## Matrin-3 (Matr3) in Mus musculus (entries 1 to 264 of 529)

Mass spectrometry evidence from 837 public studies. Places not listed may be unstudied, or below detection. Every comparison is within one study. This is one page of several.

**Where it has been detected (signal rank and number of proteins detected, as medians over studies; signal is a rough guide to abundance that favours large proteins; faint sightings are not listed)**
cortical neurons (Mus musculus with West Nile virus); rank 38 of 4800 (1 study)
round spermatids; rank 51 of 6100 (2 studies, 35 to 67)
inhibitory forebrain neurons; rank 45 of 3800 (1 study)
spinal cord stem cell cultures; rank 60 of 4900 (1 study)
forebrain excitatory neurons; rank 59 of 4700 (1 study)
spermatocytes; rank 87 of 7000 (1 study)
dentate gyrus granule cell layer; rank 64 of 3700 (1 study)
activated CD4+ T cells; rank 82 of 4600 (2 studies, 80 to 84)
cortical neurons; rank 86 of 4900 (9 studies, middle half 53 to 260)
orthotopic ovarian tumor; rank 38 of 930 (1 study)
neocortex; rank 90 of 5100 (1 study)
embryo head; rank 110 of 7400 (1 study)
kidney medullary cells; rank 86 of 4200 (1 study)
neural retina; rank 140 of 6200 (2 studies, 120 to 150)
naive CD4+ T cells; rank 100 of 3500 (4 studies, 48 to 250)
neural progenitor cells; rank 89 of 2400 (3 studies, 32 to 390)
somites; rank 170 of 7500 (1 study)
anterior presomitic mesoderm; rank 180 of 7500 (1 study)
posterior presomitic mesoderm; rank 180 of 7400 (1 study)
lymph node T cells; rank 180 of 7000 (1 study)
spermatogonia; rank 170 of 5900 (2 studies, 130 to 200)
olfactory bulb; rank 130 of 3600 (3 studies, 120 to 270)
hippocampal CA pyramidal cell layer; rank 140 of 3800 (1 study)
activated B cells; rank 210 of 7800 (2 studies)
Neuro-2a cells; rank 180 of 5200 (4 studies, 150 to 490)
spleen B cells; rank 190 of 5900 (2 studies, 160 to 220)
primary neurons; rank 180 of 5000 (2 studies, 160 to 200)
neural stem cells; rank 150 of 3600 (4 studies, 86 to 360)
retinal progenitor cells; rank 190 of 4700 (1 study)
MutuDC cells; rank 230 of 6400 (1 study)
spinal cord neural stem cells; rank 210 of 5400 (1 study)
blood progenitor cells; rank 260 of 8300 (1 study)
gastruloids; rank 210 of 5000 (1 study)
hippocampal slice culture; rank 120 of 1800 (1 study)
activated splenocytes; rank 210 of 5000 (1 study)
head; rank 220 of 5800 (1 study)
testis; rank 220 of 5200 (9 studies, middle half 130 to 320)
mIMCD-3 cells; rank 230 of 5100 (2 studies, 130 to 320)
bone marrow pro/pre-B cells; rank 210 of 4200 (1 study)
retina; rank 180 of 3000 (16 studies, middle half 100 to 270)
LLC cells; rank 240 of 5500 (1 study)
fibroblasts; rank 260 of 6400 (2 studies, 240 to 280)
alveolar type 2 cells; rank 200 of 3700 (1 study)
B cells; rank 260 of 6000 (3 studies, 46 to 290)
hepatoma cells; rank 310 of 8600 (1 study)
mixed forebrain culture; rank 200 of 3300 (1 study)
primary myoblasts; rank 240 of 5000 (2 studies, 130 to 360)
NSC-34 cells; rank 280 of 6300 (1 study)
tail tendon; rank 170 of 2300 (1 study)
CLU177 cells; rank 220 of 4100 (1 study)
medial prefrontal cortex; rank 180 of 2400 (1 study)
MH22a cells; rank 290 of 6300 (1 study)
E0771 cells; rank 290 of 6000 (1 study)
Th17 cells; rank 250 of 4600 (2 studies, 220 to 290)
rod photoreceptors; rank 120 of 1100 (1 study)
induced regulatory T cells; rank 230 of 3800 (1 study)
iKras PDAC cells; rank 280 of 5100 (1 study)
fetal liver HSPCs; rank 250 of 3800 (1 study)
cortical GFP-negative cells; rank 260 of 3900 (2 studies, 230 to 290)
MIN6 cells; rank 310 of 5600 (2 studies, 310 to 320)
preMegE bone marrow progenitors; rank 270 of 4200 (1 study)
preCFU-E bone marrow progenitors; rank 290 of 4400 (1 study)
Hoxb8 progenitor cells; rank 300 of 4800 (1 study)
naive CD8+ T cells; rank 300 of 4700 (2 studies, 290 to 310)
Th2 cells; rank 370 of 7200 (2 studies, 300 to 440)
frontal cortex; rank 320 of 5400 (2 studies, 290 to 360)
cerebral cortex; rank 290 of 4400 (16 studies, middle half 230 to 360)
AML cells; rank 340 of 5600 (1 study)
NIH-3T3 cells; rank 310 of 4600 (8 studies, middle half 280 to 400)
prefrontal cortex; rank 350 of 5600 (4 studies, 250 to 430)
neuroblastoma tumor; rank 420 of 8200 (2 studies, 380 to 470)
activated T cells; rank 220 of 2300 (1 study)
embryonic stem cells; rank 330 of 4900 (26 studies, middle half 220 to 490)
cerebral microvessels; rank 230 of 2300 (1 study)
Ba/F3 cells; rank 330 of 4900 (3 studies, 240 to 470)
cardiac outflow tract; rank 380 of 6200 (1 study)
suprachiasmatic nucleus; rank 190 of 1500 (1 study)
T cells; rank 340 of 5100 (4 studies, 170 to 550)
lung tumor; rank 340 of 5000 (2 studies, 120 to 560)
cultured hippocampal neurons; rank 320 of 4400 (1 study)
LM3 cells; rank 370 of 5800 (1 study)
cerebellum; rank 290 of 3500 (12 studies, middle half 220 to 380)
CD4+ T cells; rank 380 of 6100 (9 studies, middle half 340 to 390)
forepaw; rank 290 of 3500 (1 study)
cone photoreceptors; rank 160 of 1100 (1 study)
ovary; rank 410 of 6900 (2 studies, 310 to 510)
lineage-negative bone marrow cells; rank 320 of 4000 (1 study)
CD8+ T cells; rank 410 of 6500 (15 studies, middle half 290 to 540)
cortical projection neurons; rank 190 of 1400 (1 study)
cortical thymic epithelial cells; rank 270 of 2900 (1 study)
bone marrow inflammatory monocytes; rank 410 of 6700 (1 study)
brain; rank 340 of 4400 (46 studies, middle half 240 to 640)
NCU10K cells; rank 310 of 3600 (1 study)
muscle stem cells; rank 400 of 5900 (2 studies, 260 to 540)
LSK hematopoietic stem and progenitor cells; rank 200 of 1500 (1 study)
Hoxb8-FL cells; rank 270 of 2600 (1 study)
dendritic cells; rank 130 of 560 (1 study)
podocytes; rank 400 of 5500 (2 studies, 330 to 470)
CGR8 cells; rank 430 of 6000 (1 study)
cortical cultures; rank 290 of 2700 (2 studies, 100 to 470)
thalamus; rank 400 of 5200 (2 studies, 290 to 510)
muscle satellite cells; rank 290 of 2700 (1 study)
colon epithelium (Mus musculus with Citrobacter rodentium); rank 450 of 6300 (1 study)
B16 cells; rank 420 of 5600 (1 study)
hematopoietic stem cells; rank 220 of 1500 (3 studies, 96 to 360)
peritoneal mast cells; rank 390 of 4700 (1 study)
cytotoxic T cells; rank 460 of 6600 (5 studies, 300 to 600)
glomeruli; rank 560 of 9700 (1 study)
diaphragm; rank 450 of 6100 (1 study)
skin fibroblasts; rank 420 of 5400 (1 study)
lung tumor-derived cells; rank 250 of 1800 (1 study)
ML-1 cells; rank 480 of 7000 (1 study)
embryonic cerebral cortex; rank 450 of 6200 (2 studies, 400 to 500)
lymph node fibroblastic reticular cells; rank 300 of 2800 (1 study)
back skin; rank 360 of 3600 (1 study)
CT26 cells; rank 270 of 2100 (1 study)
TtT/GF cells; rank 260 of 2000 (1 study)
cardiac endothelial cells; rank 280 of 2100 (1 study)
brain endothelial cells; rank 330 of 3100 (7 studies, 11 to 520)
Renca cells; rank 180 of 920 (1 study)
B16-F10 cells; rank 520 of 7400 (1 study)
EpH4 cells; rank 260 of 1800 (1 study)
Pfa1 cells; rank 390 of 4100 (1 study)
cortical cultures (Mus musculus with Human alphaherpesvirus 1); rank 390 of 4100 (1 study)
T-cell blasts; rank 390 of 4100 (1 study)
dorsal root ganglion macrophages; rank 260 of 1900 (1 study)
thymus; rank 540 of 7800 (3 studies, 500 to 640)
bEnd.3 cells; rank 450 of 5300 (2 studies, 360 to 540)
marginal zone B cells; rank 430 of 4900 (1 study)
hippocampus; rank 390 of 4100 (45 studies, middle half 280 to 530)
RAW264.7 cells; rank 430 of 4900 (5 studies, 350 to 870)
cortical astrocytes; rank 380 of 3900 (2 studies, 380 to 390)
cortex; rank 310 of 2500 (5 studies, 250 to 4600)
splenic marginal zone B cells; rank 440 of 4900 (1 study)
blood basophils; rank 380 of 3700 (1 study)
Y1 cells; rank 360 of 3400 (1 study)
monocytic MDSCs; rank 270 of 1900 (1 study)
AML12 cells; rank 400 of 4100 (3 studies, 170 to 610)
glomerular endothelial cells; rank 400 of 4000 (1 study)
astrocytes; rank 520 of 6800 (2 studies)
forebrain; rank 430 of 4700 (2 studies, 340 to 530)
IMG microglial cells; rank 560 of 7700 (2 studies, 530 to 580)
pulmonary artery smooth muscle cells; rank 300 of 2200 (1 study)
spleen T cells; rank 370 of 3300 (1 study)
mini-oocytes; rank 500 of 6000 (1 study)
BMA3.1A7 cells; rank 500 of 5500 (1 study)
bone marrow monocytes; rank 430 of 4100 (1 study)
liver endothelial cells; rank 440 of 4100 (1 study)
striatum; rank 470 of 4700 (11 studies, middle half 350 to 680)
embryonic fibroblasts; rank 480 of 4800 (26 studies, middle half 380 to 640)
motor cortex; rank 310 of 2100 (1 study)
intestinal organoids; rank 470 of 4600 (3 studies, 450 to 1700)
hippocampal neurons; rank 610 of 7300 (2 studies, 230 to 980)
blastocyst; rank 460 of 4200 (5 studies, 310 to 730)
C2C12 cells; rank 610 of 7200 (1 study)
macrophages; rank 540 of 5500 (2 studies, 500 to 580)
pre-B cells; rank 400 of 3000 (2 studies, 370 to 430)
proximal colon; rank 560 of 5900 (1 study)
MEF cells; rank 520 of 5100 (1 study)
BV-2 cells; rank 570 of 6000 (5 studies, 520 to 900)
mast cells; rank 600 of 6600 (1 study)
distal colon; rank 570 of 6000 (1 study)
cortico-hippocampal neurons; rank 460 of 3800 (1 study)
hematopoietic progenitor cells; rank 620 of 6600 (1 study)
dentate gyrus; rank 470 of 3800 (2 studies, 340 to 600)
small cell lung cancer cells; rank 590 of 5700 (1 study)
mesangial cells; rank 460 of 3500 (1 study)
gastric epithelial cells; rank 520 of 4400 (1 study)
J774A.1 cells; rank 610 of 5900 (1 study)
leukemia stem cells; rank 620 of 6100 (2 studies, 600 to 630)
tenocytes; rank 630 of 6200 (1 study)
peritoneal exudate cells; rank 550 of 4700 (1 study)
osteoclasts; rank 470 of 3400 (1 study)
microglia; rank 600 of 5600 (10 studies, middle half 380 to 840)
immortalized macrophages; rank 480 of 3400 (2 studies, 450 to 510)
MC3T3 cells; rank 180 of 480 (1 study)
pancreatic epithelial cells; rank 610 of 5400 (1 study)
lung fibroblasts; rank 700 of 7100 (1 study)
dorsal root ganglion; rank 740 of 7900 (3 studies, 720 to 930)
colon (Mus musculus with Citrobacter rodentium); rank 580 of 4700 (1 study)
N9 microglia; rank 670 of 6300 (1 study)
pancreatic islets; rank 640 of 5700 (6 studies, 340 to 1000)
reprogrammed hepatocytes; rank 530 of 3800 (1 study)
femur; rank 670 of 6200 (1 study)
pluripotent stem cells; rank 720 of 7000 (1 study)
hypothalamus; rank 540 of 3900 (9 studies, middle half 390 to 820)
pancreatic cancer cells; rank 740 of 7100 (1 study)
spleen; rank 700 of 6100 (13 studies, middle half 470 to 830)
sublingual gland; rank 560 of 3900 (1 study)
type II pneumocytes; rank 370 of 1600 (1 study)
brainstem; rank 650 of 5000 (2 studies, 470 to 830)
splenic CD4+ T cells; rank 380 of 1700 (1 study)
liver sinusoidal endothelial cells; rank 750 of 6500 (1 study)
intestinal crypts; rank 570 of 3800 (2 studies, 310 to 830)
natural killer cells; rank 650 of 4600 (2 studies, 520 to 780)
immortalized bone marrow-derived macrophages; rank 650 of 4400 (5 studies, 360 to 820)
colon epithelial cells; rank 670 of 4700 (5 studies, 280 to 940)
pelvis; rank 760 of 6100 (1 study)
forearm bone; rank 780 of 6400 (1 study)
cancer-associated fibroblasts; rank 730 of 5500 (1 study)
pericytes; rank 700 of 5000 (1 study)
Hoxb8-derived neutrophils; rank 620 of 3900 (1 study)
bone marrow neutrophils; rank 630 of 4000 (3 studies, 400 to 630)
colon crypt stem cells; rank 410 of 1600 (1 study)
mammary tumor cells; rank 540 of 2800 (2 studies, 260 to 820)
lung adenocarcinoma cells; rank 760 of 5500 (1 study)
cecum; rank 680 of 4200 (1 study)
Purkinje cells; rank 540 of 2600 (1 study)
nucleus accumbens; rank 440 of 1700 (4 studies, 380 to 1500)
Pfa1 embryonic fibroblasts; rank 480 of 1900 (1 study)
cochlea; rank 400 of 1300 (1 study)
lens; rank 640 of 3100 (2 studies, 600 to 680)
intestinal epithelial cells; rank 1000 of 7300 (1 study)
glomerulus; rank 760 of 4200 (5 studies, 420 to 1100)
medial forebrain bundle; rank 460 of 1500 (1 study)
alveolar macrophages; rank 750 of 4000 (1 study)
caudate putamen; rank 460 of 1500 (1 study)
Hoxb8-derived macrophages; rank 870 of 5100 (2 studies, 790 to 950)
renal proximal tubule cells; rank 550 of 2000 (1 study)
spinal cord macrophages; rank 1100 of 8400 (1 study)
thoracic aorta; rank 1100 of 7900 (1 study)
ventral mesencephalon; rank 470 of 1500 (1 study)
colon absorptive progenitor cells; rank 500 of 1600 (1 study)
Hepa 1-6 cells; rank 980 of 6100 (2 studies, 960 to 1000)
calvarial osteoblasts; rank 870 of 4800 (1 study)
hepatocellular carcinoma tumor; rank 420 of 1100 (1 study)
trachea; rank 450 of 1300 (1 study)
spinal cord; rank 720 of 3300 (5 studies, 500 to 1000)
hepatocytes; rank 920 of 5300 (4 studies, 670 to 1300)
colon enterocytes; rank 490 of 1500 (1 study)
γδT17 cells; rank 1000 of 6100 (1 study)
kidney tubules; rank 990 of 6100 (2 studies, 680 to 1300)
RIL-175 cells; rank 560 of 1900 (1 study)
kidney glomerulus; rank 1200 of 8800 (1 study)
bone marrow stromal cells; rank 360 of 800 (1 study)
granulosa cells; rank 730 of 3200 (1 study)
cultured microglia; rank 1100 of 7000 (1 study)
bone marrow-derived macrophages; rank 780 of 3600 (13 studies, middle half 410 to 1300)
ventral tegmental area; rank 750 of 3200 (1 study)
circle of Willis; rank 860 of 4000 (1 study)
3T3-L1 adipocytes; rank 740 of 3000 (1 study)
kidney abscess (Mus musculus with Staphylococcus aureus); rank 630 of 2100 (1 study)
aortic root; rank 690 of 2400 (1 study)
submandibular gland; rank 860 of 3900 (1 study)
lung neutrophils; rank 880 of 4000 (2 studies, 720 to 1000)
middle cerebral artery; rank 460 of 1100 (1 study)
colon secretory progenitor cells; rank 470 of 1100 (1 study)
bone marrow; rank 950 of 4400 (4 studies, 490 to 1600)
preosteoclasts; rank 1100 of 5600 (1 study)
heart left ventricle; rank 780 of 2900 (7 studies, 300 to 1500)
bone marrow-derived dendritic cells (Mus musculus with Murine coronavirus); rank 740 of 2600 (1 study)
corpus callosum; rank 1000 of 5100 (2 studies, 410 to 1700)
lung; rank 1000 of 5000 (21 studies, middle half 750 to 1500)
synovial fluid cells; rank 840 of 3100 (1 study)
midbrain; rank 1100 of 5100 (1 study)
splenic red pulp macrophages; rank 1200 of 6400 (1 study)
calvaria; rank 1000 of 4600 (1 study)
colon tuft cells; rank 440 of 830 (1 study)
peritoneal macrophages; rank 1300 of 6800 (1 study)
paw skin; rank 1300 of 6900 (2 studies)
intestine; rank 1200 of 6000 (4 studies, 510 to 1800)
pancreas; rank 1300 of 7000 (3 studies, 410 to 1900)
kidney; rank 1100 of 5100 (25 studies, middle half 720 to 1700)
right atrium; rank 1200 of 5500 (2 studies, 1100 to 1200)